Title: UTP11 (Probable U3 small nucleolar RNA-associated protein 11), Homo sapiens (entries 1 to 251 of 503)

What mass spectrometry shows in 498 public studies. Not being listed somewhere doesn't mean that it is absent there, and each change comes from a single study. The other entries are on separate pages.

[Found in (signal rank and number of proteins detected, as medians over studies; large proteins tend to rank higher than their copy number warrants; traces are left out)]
K029A cells — rank 660 of 6600 (1 study)
blastocyst — rank 630 of 5800 (1 study)
fibroblasts (Homo sapiens with Human betaherpesvirus 5) — rank 970 of 6900 (1 study)
RCC4 cells — rank 980 of 6300 (1 study)
cancer cell lines — rank 1100 of 6900 (2 studies, 430 to 1800)
A549 cells (Homo sapiens with Simian adenovirus Y25 with Severe acute respiratory syndrome coronavirus 2) — rank 1200 of 6400 (1 study)
2-cell embryo — rank 1200 of 6100 (1 study)
giant cell tumor of bone cells — rank 1300 of 7000 (1 study)
OV231 cells — rank 1300 of 7200 (1 study)
N/TERT-1 keratinocytes — rank 1300 of 6900 (1 study)
KMS-34 cells — rank 1200 of 4700 (1 study)
urothelial cells (Homo sapiens with BK polyomavirus) — rank 1500 of 7500 (1 study)
SNU-C5 cells (Homo sapiens with Escherichia coli) — rank 1700 of 9100 (1 study)
RD cells (Homo sapiens with Enterovirus A71) — rank 910 of 2600 (1 study)
293T cells — rank 1600 of 7600 (1 study)
osteosarcoma cells — rank 1500 of 7100 (1 study)
Huh7 cells (Homo sapiens with MERS coronavirus) — rank 1500 of 6900 (1 study)
TIG-3 cells — rank 1500 of 6700 (1 study)
293T cells (Homo sapiens with Severe acute respiratory syndrome coronavirus 2) — rank 1600 of 7600 (1 study)
HFFF2 cells (Homo sapiens with Human betaherpesvirus 5) — rank 1500 of 6800 (1 study)
urothelial cells — rank 1600 of 7500 (1 study)
SNU-C5 cells — rank 1700 of 8000 (1 study)
SNU-423 cells — rank 1500 of 6600 (1 study)
HaCaT cells (Homo sapiens with Human alphaherpesvirus 1) — rank 1500 of 5800 (1 study)
LNCaP AI cells — rank 1600 of 6700 (1 study)
MEL202 R625G-DEG cells — rank 1700 of 7900 (1 study)
H460 cells — rank 1600 of 6500 (1 study)
RPMI-8226 cells — rank 1600 of 6200 (2 studies, 1100 to 2000)
KCNR cells — rank 1900 of 8700 (1 study)
Hs 578T cells — rank 1600 of 5800 (1 study)
proximal tubular epithelial cells — rank 1700 of 6400 (1 study)
bone marrow mesenchymal stem cells — rank 1800 of 7100 (1 study)
myotubes — rank 1500 of 4800 (1 study)
KYSE-270 cells — rank 2000 of 8300 (1 study)
PEO1 cells — rank 1800 of 6300 (1 study)
embryonic stem cells — rank 1900 of 7200 (5 studies, 760 to 3600)
germinal vesicle oocytes — rank 1800 of 6000 (1 study)
renal proximal tubular epithelial cells (Homo sapiens with BK polyomavirus) — rank 2000 of 7500 (1 study)
Huh7 cells (Homo sapiens with SARS coronavirus) — rank 1800 of 6500 (1 study)
HSC-6 cells — rank 1300 of 3200 (1 study)
MCF7 and T47D cells — rank 2000 of 7400 (1 study)
MCF10A cells — rank 2000 of 7200 (5 studies, 1800 to 3000)
Calu-3 cells — rank 2000 of 7400 (1 study)
double-positive cells — rank 1800 of 5800 (1 study)
LM2 cells — rank 2000 of 7400 (1 study)
T2 cells — rank 1600 of 4700 (1 study)
neurons — rank 1800 of 5800 (1 study)
stem cell-derived cerebral organoids — rank 1800 of 5600 (1 study)
renal proximal tubular epithelial cells — rank 2100 of 7500 (1 study)
glioblastoma cells — rank 2100 of 7200 (1 study)
PSN1 cells — rank 2300 of 8900 (1 study)
MD55A3 cells — rank 2200 of 7700 (1 study)
A549 cells (Homo sapiens with Influenza A virus) — rank 2300 of 8600 (3 studies, 1700 to 2800)
SU.86.86 cells — rank 2200 of 7900 (1 study)
DAOY cells — rank 2100 of 7000 (1 study)
JeKo-1 cells — rank 1900 of 5500 (1 study)
SK-N-BE(2) cells — rank 1900 of 5600 (1 study)
Flp-In T-REx 293 cells — rank 2300 of 8300 (1 study)
VL-17A cells — rank 2000 of 6100 (1 study)
HFFF2 cells — rank 2100 of 6700 (1 study)
1BR3-hTERT cells — rank 2300 of 7400 (1 study)
HepG2 cells — rank 2400 of 7800 (12 studies, middle half 2100 to 2800)
TEX cells — rank 2200 of 6800 (1 study)
Calu-3 cells (Homo sapiens with Severe acute respiratory syndrome coronavirus 2) — rank 2300 of 7400 (2 studies, 2300 to 2400)
OMM2.3 cells — rank 1600 of 3300 (1 study)
HFFF-TERT fibroblasts (Homo sapiens with Human betaherpesvirus 5) — rank 2300 of 7000 (2 studies, 2000 to 2600)
pelvis bone marrow — rank 2100 of 5500 (1 study)
MOLT-4 cells — rank 2200 of 6100 (1 study)
colorectal cancer organoids — rank 2200 of 6300 (2 studies, 1500 to 2900)
cultured cancer cells — rank 2500 of 8300 (1 study)
Hep3B2.1-7 cells — rank 2300 of 6600 (1 study)
SK-N-BE(2) cells (Homo sapiens with Human alphaherpesvirus 3) — rank 2100 of 5600 (1 study)
LS180 cells — rank 2900 of 11000 (1 study)
neural progenitor cells — rank 2400 of 7300 (3 studies, 1700 to 4300)
T-ALL cells — rank 2500 of 7500 (1 study)
iPSC-derived cardiac cells — rank 2400 of 6800 (1 study)
1321N1 cells — rank 3000 of 11000 (1 study)
prostate tumor orthograft (Homo sapiens with Mus musculus) — rank 1600 of 3000 (1 study)
K562 cells — rank 2400 of 6900 (16 studies, middle half 2000 to 3000)
RKO cells — rank 2300 of 6500 (6 studies, 1600 to 2800)
THP-1 macrophages (Homo sapiens with Vaccinia virus) — rank 2400 of 7200 (1 study)
U2OS cells — rank 2300 of 6600 (8 studies, middle half 1600 to 2800)
SH-SY5Y cells — rank 2600 of 8000 (10 studies, middle half 2500 to 3400)
SW480 cells — rank 2500 of 7400 (6 studies, 1300 to 3800)
cancer-associated fibroblasts — rank 2300 of 6400 (1 study)
HCT116 cells — rank 2200 of 6000 (23 studies, middle half 1900 to 2800)
KM12L4a cells — rank 2200 of 5600 (1 study)
OVCAR-3 cells — rank 2700 of 8700 (2 studies, 2000 to 3400)
MDA-MB-468 cells — rank 2400 of 6700 (3 studies, 2300 to 3100)
vertebra bone marrow — rank 2200 of 5400 (1 study)
BE(2)-C cells — rank 2500 of 7400 (1 study)
A549 cells — rank 2500 of 7100 (16 studies, middle half 2100 to 3000)
HMy2.C1R cells — rank 2600 of 7700 (1 study)
THP-1 macrophages — rank 2400 of 6300 (2 studies, 1700 to 3100)
HAP1 cells — rank 2500 of 7100 (9 studies, middle half 1900 to 3700)
MIA PaCa-2 cells — rank 2400 of 6100 (8 studies, middle half 2000 to 2400)
induced pluripotent stem cells — rank 2600 of 7700 (14 studies, middle half 2300 to 3100)
Huh7 cells (Homo sapiens with Severe acute respiratory syndrome coronavirus 2) — rank 2300 of 5900 (2 studies, 1800 to 2800)
fibroblasts (Homo sapiens with human cytomegalovirus) — rank 2500 of 6600 (1 study)
iPSC-derived cardioids — rank 2100 of 4600 (1 study)
Jurkat cells — rank 2500 of 7000 (8 studies, middle half 2100 to 3200)
tumor pericytes — rank 2300 of 5600 (1 study)
Caco-2 cells — rank 2600 of 7400 (1 study)
HT-1080 cells — rank 2200 of 5000 (5 studies, 1800 to 2400)
KM12 cells — rank 2300 of 5500 (2 studies, 2100 to 2500)
AC16 cells (Homo sapiens with Severe acute respiratory syndrome coronavirus 2) — rank 2100 of 4400 (1 study)
HEK293 cells — rank 2600 of 7100 (27 studies, middle half 2200 to 3400)
D283 Med cells — rank 3100 of 9600 (1 study)
MAST109 cells — rank 2900 of 8700 (1 study)
cultured breast cell line — rank 2600 of 6900 (1 study)
SK-OV-3 cells — rank 2000 of 3900 (1 study)
NALM-6 cells — rank 2900 of 8100 (1 study)
VCaP cells — rank 2700 of 7100 (1 study)
143B cells — rank 2100 of 4500 (1 study)
iPSC-derived astrocytes (Homo sapiens with JC polyomavirus) — rank 2800 of 7600 (1 study)
AMO-1 cells — rank 1600 of 2600 (1 study)
fibroblasts — rank 2800 of 7300 (3 studies, 1500 to 3300)
SK-MEL-28 cells — rank 3400 of 11000 (1 study)
SK-N-SH cells (Homo sapiens with Severe acute respiratory syndrome coronavirus 2) — rank 2200 of 4600 (1 study)
NCI-H1568 cells — rank 2800 of 7200 (1 study)
ARPE-19 cells — rank 3000 of 8300 (1 study)
osteoblasts — rank 2800 of 7100 (1 study)
LS174T cells — rank 2600 of 6000 (1 study)
valve interstitial cells — rank 2900 of 7600 (1 study)
COR-L24 cells — rank 3100 of 8500 (1 study)
Ewing sarcoma xenograft tumors (Homo sapiens with Mus musculus) — rank 2500 of 5600 (1 study)
DLD-1 cells — rank 2800 of 6600 (5 studies, 2300 to 4500)
iPS cells — rank 2900 of 7100 (2 studies)
SK-MEL-2 cells — rank 2800 of 6600 (1 study)
pluripotent stem cells — rank 2600 of 5600 (1 study)
ovarian clear cell carcinoma cells — rank 2700 of 6100 (1 study)
A549-ACE2 cells — rank 2600 of 5700 (3 studies, 2300 to 3600)
HaCaT cells — rank 3100 of 8400 (3 studies, 1400 to 3700)
gastric cancer cell lines — rank 3000 of 7500 (1 study)
embryoid bodies — rank 2900 of 7200 (1 study)
OV81.2 cells — rank 2900 of 7200 (1 study)
A549 cells (Homo sapiens with Severe acute respiratory syndrome coronavirus 2) — rank 2700 of 6000 (2 studies, 2200 to 3200)
WM239A cells — rank 2900 of 7200 (1 study)
U1 cells (Homo sapiens with Human immunodeficiency virus 1) — rank 2800 of 6400 (1 study)
BT-20 cells — rank 3100 of 8100 (1 study)
OCI-AML3 cells — rank 2500 of 5200 (2 studies, 1600 to 3400)
kidney tubular epithelial cells — rank 3400 of 9200 (1 study)
trophectoderm-like cells — rank 3300 of 8600 (1 study)
A375 cells — rank 2700 of 6200 (10 studies, middle half 2500 to 3200)
UM-UC-3 cells — rank 2500 of 5200 (1 study)
SK-MEL-147 cells — rank 3100 of 8000 (1 study)
NB1 cells — rank 3200 of 8300 (2 studies, 2400 to 4000)
ERα-CALUX cells — rank 2400 of 4700 (1 study)
A549-ACE2 cells (Homo sapiens with Severe acute respiratory syndrome coronavirus 2) — rank 2700 of 5700 (3 studies, 2300 to 3600)
HFFF-TERT fibroblasts — rank 2900 of 6900 (2 studies, 2500 to 3400)
HT-29 cells — rank 3100 of 7500 (5 studies, 1700 to 3900)
Burkitt lymphoma tumor — rank 2500 of 4900 (1 study)
RD cells — rank 3100 of 7700 (2 studies, 2400 to 3800)
PLB-985 cells — rank 2700 of 5900 (1 study)
H441 cells — rank 3100 of 7600 (1 study)
BLM cells — rank 3100 of 7700 (1 study)
SUM159PT cells — rank 2700 of 5600 (4 studies, 2000 to 2900)
RH36 cells — rank 2300 of 4300 (1 study)
HEK293T cells — rank 2700 of 5700 (22 studies, middle half 1700 to 3500)
MOLM-13 cells — rank 2800 of 5800 (3 studies, 2600 to 3500)
mobilized peripheral blood CD34+ cells — rank 3300 of 8300 (1 study)
cervical squamous cell carcinoma cells — rank 2900 of 6300 (1 study)
CD34+ hematopoietic stem/progenitor cells — rank 3000 of 7000 (1 study)
mesangial cells — rank 3000 of 6800 (1 study)
Caco-2 cells (Homo sapiens with Severe acute respiratory syndrome coronavirus 2) — rank 2600 of 5200 (3 studies, 2600 to 3400)
A549-hACE2 cells (Homo sapiens with Severe acute respiratory syndrome coronavirus 2) — rank 3000 of 6700 (1 study)
A549-hACE2 cells — rank 3000 of 6700 (1 study)
HFFF-TERT fibroblasts (Homo sapiens with Vaccinia virus) — rank 3100 of 6900 (2 studies, 2700 to 3400)
pancreatic cancer cells — rank 2800 of 5900 (2 studies, 970 to 4700)
Merkel cell carcinoma xenograft tumor (Homo sapiens with Mus musculus) — rank 3800 of 11000 (1 study)
Huh7 cells — rank 3200 of 7500 (8 studies, middle half 2300 to 4100)
iPSC-derived cardiomyocytes — rank 3400 of 8600 (2 studies, 1600 to 5200)
SEM cells — rank 3300 of 8100 (1 study)
OKF6/TERT1 cells — rank 2400 of 4100 (1 study)
SW620 cells — rank 3100 of 6800 (3 studies, 1200 to 4100)
iPSC-derived neurons — rank 3100 of 6900 (3 studies, 2500 to 3500)
coronary artery smooth muscle cells — rank 2400 of 4000 (1 study)
22Rv1 cells — rank 2900 of 6200 (2 studies, 2600 to 3200)
pericytes — rank 3000 of 6500 (1 study)
A431 cells — rank 3400 of 8000 (2 studies, 3300 to 3400)
SKOV3-IP1 cells — rank 3000 of 6300 (1 study)
colorectal tumor — rank 3800 of 10000 (1 study)
HL-60 cells — rank 2800 of 5500 (4 studies, 2000 to 3200)
CHME3 cells — rank 2300 of 3800 (1 study)
mesenchymal stem cells — rank 3200 of 6900 (2 studies, 2800 to 3500)
fibroblasts (Homo sapiens with Murine respirovirus) — rank 3300 of 7300 (1 study)
SK-BR-3 cells — rank 2900 of 5700 (2 studies, 2100 to 3600)
A673 cells — rank 3000 of 5900 (2 studies, 2000 to 3900)
MDA-MB-231-LM2 cells — rank 2900 of 5600 (1 study)
AML cells — rank 3000 of 6000 (3 studies, 2700 to 3800)
EBC-1 cells — rank 3300 of 7100 (1 study)
iPSC-derived neuronal cells — rank 3400 of 7600 (1 study)
Ramos cells — rank 2900 of 5400 (2 studies, 2500 to 3300)
HEL92.1.7 cells — rank 3000 of 5800 (1 study)
T24 cells — rank 3500 of 7700 (2 studies, 2700 to 4200)
RC-K8 cells — rank 3500 of 7800 (1 study)
MRC-5 cells (Homo sapiens with Simian adenovirus Y25 with Severe acute respiratory syndrome coronavirus 2) — rank 3000 of 5900 (1 study)
A549 cells (Homo sapiens with Human adenovirus C serotype 5) — rank 3000 of 5600 (1 study)
NCI-H1975 cells — rank 3500 of 7900 (1 study)
ChiPS4 cells — rank 2500 of 3900 (1 study)
KM12SM cells — rank 3200 of 6700 (1 study)
breast — rank 3000 of 5900 (1 study)
low-grade serous ovarian carcinoma cell lines — rank 2900 of 5500 (1 study)
dermal microvascular endothelial cells — rank 3200 of 6500 (1 study)
MCF7 cells — rank 3400 of 7500 (10 studies, middle half 2600 to 3800)
CD4+CCR6+ T cells — rank 2800 of 5000 (1 study)
IMR-90 cells — rank 3400 of 7500 (1 study)
bladder cancer cell lines — rank 2800 of 4900 (1 study)
MDA-MB-231 cells — rank 3200 of 6200 (11 studies, middle half 2400 to 3400)
BT-474 cells — rank 3500 of 7700 (2 studies, 3200 to 3800)
LS1034 cells — rank 3600 of 7900 (1 study)
pericytes (Homo sapiens with Human immunodeficiency virus 1 with Severe acute respiratory syndrome coronavirus 2) — rank 3300 of 6500 (1 study)
OVCAR-8 cells — rank 3300 of 6600 (1 study)
HPNE cells — rank 2900 of 4900 (1 study)
pericytes (Homo sapiens with Severe acute respiratory syndrome coronavirus 2) — rank 3300 of 6500 (1 study)
MEG-01 cells — rank 3500 of 7300 (2 studies, 3400 to 3500)
leukemic stem/progenitor cells — rank 3600 of 7800 (1 study)
U-87 MG cells — rank 3600 of 7900 (2 studies, 3400 to 3900)
luminal progenitor cells — rank 3100 of 5800 (1 study)
MV4-11 cells — rank 3300 of 6300 (4 studies, 1900 to 4300)
SW480 and SW620 cells — rank 2500 of 3700 (1 study)
T-REx-293 cells — rank 3900 of 8900 (1 study)
Kasumi-1 cells — rank 3200 of 5900 (1 study)
U937 cells — rank 3200 of 5800 (5 studies, 2000 to 3400)
OCI-AML2 cells — rank 3000 of 5200 (2 studies, 1900 to 4100)
THP-1 cells — rank 3300 of 6100 (9 studies, middle half 2500 to 4000)
hTERT RPE-1 cells — rank 3700 of 7800 (2 studies, 3200 to 4200)
HPAF-II cells — rank 2900 of 4900 (1 study)
NCI-H2030 cells — rank 3300 of 6200 (1 study)
TT cells — rank 3800 of 8100 (1 study)
QBI-293 cells — rank 3500 of 7000 (1 study)
telencephalic organoids — rank 3200 of 5900 (1 study)
Panc-1 cells — rank 3500 of 6800 (4 studies, 3200 to 3700)
astrocytes (Homo sapiens with Human immunodeficiency virus 1 with Severe acute respiratory syndrome coronavirus 2) — rank 3200 of 5600 (1 study)
HUVEC — rank 3900 of 8500 (3 studies, 3200 to 5600)
prostate cancer cells — rank 3900 of 8400 (2 studies, 3600 to 4200)
HPAC cells — rank 3300 of 6100 (1 study)
astrocytes — rank 3200 of 5600 (1 study)
MRC-5 cells — rank 3300 of 5900 (1 study)
kidney organoids — rank 2800 of 4200 (1 study)
foreskin fibroblasts — rank 3700 of 7200 (1 study)
SIG-M5 cells — rank 3300 of 5800 (1 study)
SD-1 cells — rank 3300 of 5700 (1 study)
glioma stem cells — rank 4000 of 8500 (2 studies, 3500 to 4600)
skull bone marrow — rank 2900 of 4300 (1 study)
hESC-derived organoids — rank 3700 of 7200 (1 study)
PL-21 cells — rank 3300 of 5700 (1 study)
A2780 cells — rank 3500 of 6300 (2 studies, 3200 to 3700)
synovial membrane — rank 3700 of 7000 (1 study)
induced neurons — rank 4100 of 8700 (2 studies, 3900 to 4300)
astrocytes (Homo sapiens with Severe acute respiratory syndrome coronavirus 2) — rank 3300 of 5600 (1 study)